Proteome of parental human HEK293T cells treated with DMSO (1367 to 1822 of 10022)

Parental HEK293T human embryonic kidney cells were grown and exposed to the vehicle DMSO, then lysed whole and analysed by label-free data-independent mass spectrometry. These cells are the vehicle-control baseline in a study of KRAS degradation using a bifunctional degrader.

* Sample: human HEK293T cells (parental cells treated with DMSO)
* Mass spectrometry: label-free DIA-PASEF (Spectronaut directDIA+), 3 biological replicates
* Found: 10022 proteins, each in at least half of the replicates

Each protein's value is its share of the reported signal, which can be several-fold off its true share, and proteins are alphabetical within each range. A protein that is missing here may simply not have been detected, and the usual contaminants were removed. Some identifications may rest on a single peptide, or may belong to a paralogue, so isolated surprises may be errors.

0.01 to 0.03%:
gene,description
AAAS,Aladin
ABHD10,"Palmitoyl-protein thioesterase ABHD10, mitochondrial"
ACACA,Acetyl-CoA carboxylase 1
ACO1,Cytoplasmic aconitate hydratase
ACYP1,Acylphosphatase-1
ADK,Adenosine kinase
ADPRS,ADP-ribosylhydrolase ARH3
AFDN,Afadin
AKAP12,A-kinase anchor protein 12
AKR1A1,Aldo-keto reductase family 1 member A1
AKR1B15,Aldo-keto reductase family 1 member B15
ALDH3A2,Aldehyde dehydrogenase family 3 member A2
AMPD2,AMP deaminase 2
ANAPC7,Anaphase-promoting complex subunit 7
ANKRD17,Ankyrin repeat domain-containing protein 17
ANXA11,Annexin A11
AP3M1,AP-3 complex subunit mu-1
APEH,Acylamino-acid-releasing enzyme
APOO,MICOS complex subunit MIC26
ARL8B,ADP-ribosylation factor-like protein 8B
ARPC1A,Actin-related protein 2/3 complex subunit 1A
ARPC5L,Actin-related protein 2/3 complex subunit 5-like protein
ATAD1,Outer mitochondrial transmembrane helix translocase
ATG3,Ubiquitin-like-conjugating enzyme ATG3
ATOX1,Copper transport protein ATOX1
ATP1B1,Sodium/potassium-transporting ATPase subunit beta-1
ATP5F1E/ATP5F1EP2,"ATP synthase F(1) complex subunit epsilon, mitochondrial"
ATP6V0D1,V-type proton ATPase subunit d 1
ATP6V1E1,V-type proton ATPase subunit E 1
ATP6V1G1,V-type proton ATPase subunit G 1
ATP8A1,Phospholipid-transporting ATPase IA
ATPAF1,ATP synthase mitochondrial F1 complex assembly factor 1
BAZ1B,Tyrosine-protein kinase BAZ1B
BDH2,Dehydrogenase/reductase SDR family member 6
BLVRB,Flavin reductase (NADPH)
BRD2,Bromodomain-containing protein 2
BRIX1,Ribosome biogenesis protein BRX1 homolog
CALD1,Caldesmon
CAPN1,Calpain-1 catalytic subunit
CAPN2,Calpain-2 catalytic subunit
CARS1,"Cysteine--tRNA ligase, cytoplasmic"
CAST,Calpastatin
CBFB,Core-binding factor subunit beta
CBX1,Chromobox protein homolog 1
CBX5,Chromobox protein homolog 5
CCDC47,PAT complex subunit CCDC47
CCDC86,Coiled-coil domain-containing protein 86
CCNB1,G2/mitotic-specific cyclin-B1
CD2AP,CD2-associated protein
CDC73,Parafibromin
CDK5,Cyclin-dependent kinase 5
CEP78,Centrosomal protein of 78 kDa
CHCHD2,Coiled-coil-helix-coiled-coil-helix domain-containing protein 2
CHMP4B,Charged multivesicular body protein 4b
CIAO1,Probable cytosolic iron-sulfur protein assembly protein CIAO1
CISD2,CDGSH iron-sulfur domain-containing protein 2
CKS1B,Cyclin-dependent kinases regulatory subunit 1
CLIC4,Chloride intracellular channel protein 4
CLPB,Mitochondrial disaggregase
CLPP,"ATP-dependent Clp protease proteolytic subunit, mitochondrial"
CLPTM1,Putative lipid scramblase CLPTM1
CLTA,Clathrin light chain A
CNP,"2',3'-cyclic-nucleotide 3'-phosphodiesterase"
COASY,Bifunctional coenzyme A synthase
COLGALT1,Procollagen galactosyltransferase 1
COPS6,COP9 signalosome complex subunit 6
COPS7B,COP9 signalosome complex subunit 7b
COPZ1,Coatomer subunit zeta-1
COX5A,"Cytochrome c oxidase subunit 5A, mitochondrial"
CPNE1,Copine-1
CPNE8,Copine-8
CPSF1,Cleavage and polyadenylation specificity factor subunit 1
CPSF3,Cleavage and polyadenylation specificity factor subunit 3
CRK,Adapter molecule crk
CRYZ,Quinone oxidoreductase
CSNK2A2,Casein kinase II subunit alpha'
CSRP2,Cysteine and glycine-rich protein 2
CTNNB1,Catenin beta-1
CTNND1,Catenin delta-1
CTPS2,CTP synthase 2
DCAF7,DDB1- and CUL4-associated factor 7
DCUN1D5,DCN1-like protein 5
DCXR,L-xylulose reductase
DDI2,Protein DDI1 homolog 2
DDX20,Probable ATP-dependent RNA helicase DDX20
DDX27,Probable ATP-dependent RNA helicase DDX27
DDX42,ATP-dependent RNA helicase DDX42
DDX50,ATP-dependent RNA helicase DDX50
DERL1,Derlin-1
DFFA,DNA fragmentation factor subunit alpha
DHX16,Pre-mRNA-splicing factor ATP-dependent RNA helicase DHX16
DNAAF5,Dynein axonemal assembly factor 5
DNAJB11,DnaJ homolog subfamily B member 11
DNAJC2,DnaJ homolog subfamily C member 2
DNAJC9,DnaJ homolog subfamily C member 9
DNPEP,Aspartyl aminopeptidase
DOHH,Deoxyhypusine hydroxylase
DPAGT1,UDP-N-acetylglucosamine--dolichyl-phosphate N-acetylglucosaminephosphotransferase
DPM1,Dolichol-phosphate mannosyltransferase subunit 1
DPP3,Dipeptidyl peptidase 3
DSG2,Desmoglein-2
DSP,Desmoplakin
ECPAS,Proteasome adapter and scaffold protein ECM29
EEF1A2,Elongation factor 1-alpha 2
EFHD2,EF-hand domain-containing protein D2
EHD3,EH domain-containing protein 3
EIF2B2,Translation initiation factor eIF2B subunit beta
EIF2B4,Translation initiation factor eIF2B subunit delta
EIF2B5,Translation initiation factor eIF2B subunit epsilon
ELP1,Elongator complex protein 1
EMC1,ER membrane protein complex subunit 1
EMC3,ER membrane protein complex subunit 3
EML4,Echinoderm microtubule-associated protein-like 4
ENO3,Beta-enolase
ENOPH1,Enolase-phosphatase E1
EPS15L1,Epidermal growth factor receptor substrate 15-like 1
ERC1,ELKS/Rab6-interacting/CAST family member 1
EXOSC3,Exosome complex component RRP40
EXOSC9,Exosome complex component RRP45
FAF1,FAS-associated factor 1
FAIM,Fas apoptotic inhibitory molecule 1
FAM98A,Protein FAM98A
FAR1,Fatty acyl-CoA reductase 1
FERMT2,Fermitin family homolog 2
FIP1L1,Pre-mRNA 3'-end-processing factor FIP1
FTO,Alpha-ketoglutarate-dependent dioxygenase FTO
GALK1,Galactokinase
GALM,Galactose mutarotase
GAMT,Guanidinoacetate N-methyltransferase
GAR1,H/ACA ribonucleoprotein complex subunit 1
GATAD2A,Transcriptional repressor p66-alpha
GATAD2B,Transcriptional repressor p66-beta
GBF1,Golgi-specific brefeldin A-resistance guanine nucleotide exchange factor 1
GCSH,"Glycine cleavage system H protein, mitochondrial"
GEMIN4,Gem-associated protein 4
GFPT1,Glutamine--fructose-6-phosphate aminotransferase [isomerizing] 1
GGA2,ADP-ribosylation factor-binding protein GGA2
GGH,Gamma-glutamyl hydrolase
GHITM,Growth hormone-inducible transmembrane protein
GIGYF2,GRB10-interacting GYF protein 2
GINS3,DNA replication complex GINS protein PSF3
GLMN,Glomulin
GLS,"Glutaminase kidney isoform, mitochondrial"
GLUL,Glutamine synthetase
GMPPB,Mannose-1-phosphate guanylyltransferase catalytic subunit beta
GNPNAT1,Glucosamine 6-phosphate N-acetyltransferase
GNS,N-acetylglucosamine-6-sulfatase
GOLGB1,Golgin subfamily B member 1
GPHN,Gephyrin
GRHPR,Glyoxylate reductase/hydroxypyruvate reductase
GRWD1,Glutamate-rich WD repeat-containing protein 1
GTF2F1,General transcription factor IIF subunit 1
GTF3C5,General transcription factor 3C polypeptide 5
GTPBP1,GTP-binding protein 1
GYS1,"Glycogen [starch] synthase, muscle"
H3-7,Histone H3-7
HAX1,HCLS1-associated protein X-1
HCCS,Holocytochrome c-type synthase
HEBP2,Heme-binding protein 2
HECTD1,E3 ubiquitin-protein ligase HECTD1
HELLS,Lymphoid-specific helicase
HEXB,Beta-hexosaminidase subunit beta
HIBADH,"3-hydroxyisobutyrate dehydrogenase, mitochondrial"
HIKESHI,Protein Hikeshi
HLA-C,"HLA class I histocompatibility antigen, C alpha chain"
HMGA1,High mobility group protein HMG-I/HMG-Y
HMOX1,Heme oxygenase 1
HP1BP3,Heterochromatin protein 1-binding protein 3
HSP90AB4P,Putative heat shock protein HSP 90-beta 4
HSPA1L,Heat shock 70 kDa protein 1-like
HSPA6,Heat shock 70 kDa protein 6
HSPB1,Heat shock protein beta-1
HTRA2,"Serine protease HTRA2, mitochondrial"
IDH2,"Isocitrate dehydrogenase [NADP], mitochondrial"
IDH3B,"Isocitrate dehydrogenase [NAD] subunit beta, mitochondrial"
ILKAP,Integrin-linked kinase-associated serine/threonine phosphatase 2C
IMPDH1,Inosine-5'-monophosphate dehydrogenase 1
IWS1,Protein IWS1 homolog
JPT2,Jupiter microtubule associated homolog 2
KDM1A,Lysine-specific histone demethylase 1A
KIF11,Kinesin-like protein KIF11
KIF2A,Kinesin-like protein KIF2A
KIFBP,KIF-binding protein
KRR1,KRR1 small subunit processome component homolog
KTN1,Kinectin
KYAT3,Kynurenine--oxoglutarate transaminase 3
LAMP1,Lysosome-associated membrane glycoprotein 1
LANCL1,Glutathione S-transferase LANCL1
LARP4,La-related protein 4
LAS1L,Ribosomal biogenesis protein LAS1L
LASP1,LIM and SH3 domain protein 1
LIG3,DNA ligase 3
LRRFIP1,Leucine-rich repeat flightless-interacting protein 1
LSM8,U6 snRNA-associated Sm-like protein LSm8
LUC7L,Putative RNA-binding protein Luc7-like 1
LZTFL1,Leucine zipper transcription factor-like protein 1
LZTS3,Leucine zipper putative tumor suppressor 3
MANF,Mesencephalic astrocyte-derived neurotrophic factor
MAP1LC3B2/MAP1LC3B,Microtubule-associated protein 1 light chain 3 beta 2
MAPRE2,Microtubule-associated protein RP/EB family member 2
MAZ,Myc-associated zinc finger protein
MCCC2,"Methylcrotonoyl-CoA carboxylase beta chain, mitochondrial"
MCMBP,Mini-chromosome maintenance complex-binding protein
MDC1,Mediator of DNA damage checkpoint protein 1
ME2,"NAD-dependent malic enzyme, mitochondrial"
METTL1,tRNA (guanine-N(7)-)-methyltransferase
MICOS13,MICOS complex subunit MIC13
MLEC,Malectin
MOB4,MOB-like protein phocein
MOGS,Mannosyl-oligosaccharide glucosidase
MON1A,Vacuolar fusion protein MON1 homolog A
MORF4L2,Mortality factor 4-like protein 2
MPC2,Mitochondrial pyruvate carrier 2
MPG,DNA-3-methyladenine glycosylase
MPI,Mannose-6-phosphate isomerase
MRPL13,Large ribosomal subunit protein uL13m
MRPL16,Large ribosomal subunit protein uL16m
MRPL3,Large ribosomal subunit protein uL3m
MRPL37,Large ribosomal subunit protein mL37
MRPL38,Large ribosomal subunit protein mL38
MRPL4,Large ribosomal subunit protein uL4m
MRPL41,Large ribosomal subunit protein mL41
MRPL43,Large ribosomal subunit protein mL43
MRPL44,Large ribosomal subunit protein mL44
MRPL47,Large ribosomal subunit protein uL29m
MRPL9,Large ribosomal subunit protein bL9m
MRPS16,Small ribosomal subunit protein bS16m
MRPS28,Small ribosomal subunit protein bS1m
MRPS7,Small ribosomal subunit protein uS7m
MRRF,"Ribosome-recycling factor, mitochondrial"
MTA1,Metastasis-associated protein MTA1
MTARC1,Mitochondrial amidoxime-reducing component 1
MTDH,Protein LYRIC
MTHFD2,"Bifunctional methylenetetrahydrofolate dehydrogenase/cyclohydrolase, mitochondrial"
MTX1,Metaxin-1
MYO1B,Unconventional myosin-Ib
NAA25,"N-alpha-acetyltransferase 25, NatB auxiliary subunit"
NCAPH,Condensin complex subunit 2
NCBP2,Nuclear cap-binding protein subunit 2
NCKAP1,Nck-associated protein 1
NCOA5,Nuclear receptor coactivator 5
NCSTN,Nicastrin
NDRG3,Protein NDRG3
NDUFB4,NADH dehydrogenase [ubiquinone] 1 beta subcomplex subunit 4
NDUFS5,NADH dehydrogenase [ubiquinone] iron-sulfur protein 5
NDUFS8,"NADH dehydrogenase [ubiquinone] iron-sulfur protein 8, mitochondrial"
NDUFV1,"NADH dehydrogenase [ubiquinone] flavoprotein 1, mitochondrial"
NEFM,Neurofilament medium polypeptide
NHLRC2,NHL repeat-containing protein 2
NHP2,H/ACA ribonucleoprotein complex subunit 2
NIFK,MKI67 FHA domain-interacting nucleolar phosphoprotein
NIPSNAP2,Protein NipSnap homolog 2
NIPSNAP3A,Protein NipSnap homolog 3A
NNT,"NAD(P) transhydrogenase, mitochondrial"
NOB1,RNA-binding protein NOB1
NOC4L,Nucleolar complex protein 4 homolog
NOSIP,Nitric oxide synthase-interacting protein
NPC2,NPC intracellular cholesterol transporter 2
NPLOC4,Nuclear protein localization protein 4 homolog
NRAS,GTPase NRas
NUDCD2,NudC domain-containing protein 2
NUMA1,Nuclear mitotic apparatus protein 1
NUP153,Nuclear pore complex protein Nup153
NUP160,Nuclear pore complex protein Nup160
NUP210,Nuclear pore membrane glycoprotein 210
NUP214,Nuclear pore complex protein Nup214
NUP37,Nucleoporin Nup37
NUP43,Nucleoporin Nup43
NUP54,Nucleoporin p54
NUP98,Nuclear pore complex protein Nup98-Nup96
NXF1,Nuclear RNA export factor 1
OGA,Protein O-GlcNAcase
OGFOD1,Prolyl 3-hydroxylase OGFOD1
OSBP,Oxysterol-binding protein 1
OSGEP,tRNA N6-adenosine threonylcarbamoyltransferase
OSTC,Oligosaccharyltransferase complex subunit OSTC
OXCT1,"Succinyl-CoA:3-ketoacid coenzyme A transferase 1, mitochondrial"
PABPN1,Polyadenylate-binding protein 2
PACSIN2,Protein kinase C and casein kinase substrate in neurons protein 2
PAF1,RNA polymerase II-associated factor 1 homolog
PAIP1,Polyadenylate-binding protein-interacting protein 1
PALS2,Protein PALS2
PAPSS1,Bifunctional 3'-phosphoadenosine 5'-phosphosulfate synthase 1
PAXBP1,PAX3- and PAX7-binding protein 1
PBK,Lymphokine-activated killer T-cell-originated protein kinase
PDCD10,Programmed cell death protein 10
PDCD11,Protein RRP5 homolog
PDE10A,"cAMP and cAMP-inhibited cGMP 3',5'-cyclic phosphodiesterase 10A"
PDLIM5,PDZ and LIM domain protein 5
PDLIM7,PDZ and LIM domain protein 7
PDS5A,Sister chromatid cohesion protein PDS5 homolog A
PDXDC1,Pyridoxal-dependent decarboxylase domain-containing protein 1
PDXK,Pyridoxal kinase
PELO,Protein pelota homolog
PEPD,Xaa-Pro dipeptidase
PES1,Pescadillo homolog
PFKL,"ATP-dependent 6-phosphofructokinase, liver type"
PFKP,"ATP-dependent 6-phosphofructokinase, platelet type"
PGM3,Phosphoacetylglucosamine mutase
PHF5A,PHD finger-like domain-containing protein 5A
PHYKPL,5-phosphohydroxy-L-lysine phospho-lyase
PITRM1,"Presequence protease, mitochondrial"
PKN2,Serine/threonine-protein kinase N2
PLAA,Phospholipase A-2-activating protein
PLRG1,Pleiotropic regulator 1
PM20D2,Xaa-Arg dipeptidase
PMM2,Phosphomannomutase 2
PMPCA,Mitochondrial-processing peptidase subunit alpha
PNO1,RNA-binding protein PNO1
POGZ,Pogo transposable element with ZNF domain
POLR1D,DNA-directed RNA polymerases I and III subunit RPAC2
POLR2A,DNA-directed RNA polymerase II subunit RPB1
POLR2B,DNA-directed RNA polymerase II subunit RPB2
POP1,Ribonucleases P/MRP protein subunit POP1
PPID,Peptidyl-prolyl cis-trans isomerase D
PPIL4,Peptidyl-prolyl cis-trans isomerase-like 4
PPME1,Protein phosphatase methylesterase 1
PPP1R14B,Protein phosphatase 1 regulatory subunit 14B
PPP2R5D,Serine/threonine-protein phosphatase 2A 56 kDa regulatory subunit delta isoform
PPP3CB,Serine/threonine-protein phosphatase 2B catalytic subunit beta isoform
PPP4C,Serine/threonine-protein phosphatase 4 catalytic subunit
PRKACA,cAMP-dependent protein kinase catalytic subunit alpha
PRKAR1A,cAMP-dependent protein kinase type I-alpha regulatory subunit
PRKAR2A,cAMP-dependent protein kinase type II-alpha regulatory subunit
PRMT3,Protein arginine N-methyltransferase 3
PRPF3,U4/U6 small nuclear ribonucleoprotein Prp3
PRPF31,U4/U6 small nuclear ribonucleoprotein Prp31
PRRC2A,Protein PRRC2A
PSMD10,26S proteasome non-ATPase regulatory subunit 10
PSMD9,26S proteasome non-ATPase regulatory subunit 9
PSME1,Proteasome activator complex subunit 1
PSME2,Proteasome activator complex subunit 2
PSMF1,Proteasome inhibitor PI31 subunit
PTPN11,Tyrosine-protein phosphatase non-receptor type 11
PUM1,Pumilio homolog 1
PWP1,Periodic tryptophan protein 1 homolog
PYGB,"Glycogen phosphorylase, brain form"
QDPR,Dihydropteridine reductase
RAB13,Ras-related protein Rab-13
RAB1A,Ras-related protein Rab-1A
RAB21,Ras-related protein Rab-21
RABL2A,Rab-like protein 2A
RANBP3,Ran-binding protein 3
RBM10,RNA-binding protein 10
RBM22,Pre-mRNA-splicing factor RBM22
RBM26,RNA-binding protein 26
RCN2,Reticulocalbin-2
RER1,Protein RER1
RFC3,Replication factor C subunit 3
RNASEH2A,Ribonuclease H2 subunit A
RNF40,E3 ubiquitin-protein ligase BRE1B
RPS6KA3,Ribosomal protein S6 kinase alpha-3
RRBP1,Ribosome-binding protein 1
RRS1,Ribosome biogenesis regulatory protein homolog
RSU1,Ras suppressor protein 1
RTCA,RNA 3'-terminal phosphate cyclase
RTRAF,"RNA transcription, translation and transport factor protein"
S100A13,Protein S100-A13
SAAL1,Protein SAAL1
SAMHD1,Deoxynucleoside triphosphate triphosphohydrolase SAMHD1
SAP18,Histone deacetylase complex subunit SAP18
SAR1B,Small COPII coat GTPase SAR1B
SART1,U4/U6.U5 tri-snRNP-associated protein 1
SART3,"Spliceosome associated factor 3, U4/U6 recycling protein"
SCFD1,Sec1 family domain-containing protein 1
SCO1,"Protein SCO1 homolog, mitochondrial"
SDCBP,Syntenin-1
SEC23IP,SEC23-interacting protein
SEC63,Translocation protein SEC63 homolog
SEPHS1,"Selenide, water dikinase 1"
SF3B4,Splicing factor 3B subunit 4
SH3BGRL,Adapter SH3BGRL
SIL1,Nucleotide exchange factor SIL1
SLC25A10,Mitochondrial dicarboxylate carrier
SLC25A24,Mitochondrial adenyl nucleotide antiporter SLC25A24
SLC7A5,Large neutral amino acids transporter small subunit 1
SMAP,Small acidic protein
SMARCE1,SWI/SNF-related matrix-associated actin-dependent regulator of chromatin subfamily E member 1
SMN1,Survival motor neuron protein
SMS,Spermine synthase
SNAP29,Synaptosomal-associated protein 29
SNX1,Sorting nexin-1
SNX6,Sorting nexin-6
SON,Protein SON
SPART,Spartin
SRP19,Signal recognition particle 19 kDa protein
SRPRA,Signal recognition particle receptor subunit alpha
SRSF10,Serine/arginine-rich splicing factor 10
SRSF11,Serine/arginine-rich splicing factor 11
SRSF4,Serine/arginine-rich splicing factor 4
STAT1,Signal transducer and activator of transcription 1-alpha/beta
STXBP3,Syntaxin-binding protein 3
SUPT5H,Transcription elongation factor SPT5
SUPT6H,Transcription elongation factor SPT6
TARS2,"Threonine--tRNA ligase, mitochondrial"
TBC1D15,TBC1 domain family member 15
TBC1D4,TBC1 domain family member 4
TBCE,Tubulin-specific chaperone E
TCAF1,TRPM8 channel-associated factor 1
TEX264,Testis-expressed protein 264
THOC1,THO complex subunit 1
THUMPD1,THUMP domain-containing protein 1
TM9SF2,Transmembrane 9 superfamily member 2
TM9SF3,Transmembrane 9 superfamily member 3
TMCO1,Calcium load-activated calcium channel
TMED2,Transmembrane emp24 domain-containing protein 2
TMEM43,Transmembrane protein 43
TMX2,Thioredoxin-related transmembrane protein 2
TNPO3,Transportin-3
TPD52,Tumor protein D52
TPD52L1,Tumor protein D53
TRIM67,Tripartite motif-containing protein 67
TRIR,Telomerase RNA component interacting RNase
TRMT1L,tRNA (guanine(27)-N(2))-dimethyltransferase
TWF2,Twinfilin-2
TXLNA,Alpha-taxilin
TXLNG,Gamma-taxilin
TXNDC9,Thioredoxin domain-containing protein 9
TXNL4A,Thioredoxin-like protein 4A
TXNRD1,"Thioredoxin reductase 1, cytoplasmic"
UBE2O,(E3-independent) E2 ubiquitin-conjugating enzyme
UBE2S,Ubiquitin-conjugating enzyme E2 S
UBLCP1,Ubiquitin-like domain-containing CTD phosphatase 1
UBTF,Nucleolar transcription factor 1
UFC1,Ubiquitin-fold modifier-conjugating enzyme 1
UFM1,Ubiquitin-fold modifier 1
UGDH,UDP-glucose 6-dehydrogenase
UGP2,UTP--glucose-1-phosphate uridylyltransferase
UHRF1,E3 ubiquitin-protein ligase UHRF1
UPF3B,Regulator of nonsense transcripts 3B
USP39,Ubiquitin carboxyl-terminal hydrolase 39
UTRN,Utrophin
VAMP7,Vesicle-associated membrane protein 7
VAPB,Vesicle-associated membrane protein-associated protein B/C
VPS29,Vacuolar protein sorting-associated protein 29
VPS4A,Vacuolar protein sorting-associated protein 4A
WDR18,WD repeat-containing protein 18
WDR3,WD repeat-containing protein 3
WDR36,WD repeat-containing protein 36
WDR44,WD repeat-containing protein 44
WDR5,WD repeat-containing protein 5
WDR6,tRNA (34-2'-O)-methyltransferase regulator WDR6
WDR82,WD repeat-containing protein 82
XPNPEP1,Xaa-Pro aminopeptidase 1
YKT6,Synaptobrevin homolog YKT6
YME1L1,ATP-dependent zinc metalloprotease YME1L1
ZC3H11A,Zinc finger CCCH domain-containing protein 11A
ZC3H14,Zinc finger CCCH domain-containing protein 14
ZC3H15,Zinc finger CCCH domain-containing protein 15
ZC3HAV1,Zinc finger CCCH-type antiviral protein 1
ZFR,Zinc finger RNA-binding protein

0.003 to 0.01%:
gene name,protein name
ABRACL,Costars family protein ABRACL
CHAF1B,Chromatin assembly factor 1 subunit B
SLC25A1,"Tricarboxylate transport protein, mitochondrial"
SPCS1,Signal peptidase complex subunit 1
TUBG1,Tubulin gamma-1 chain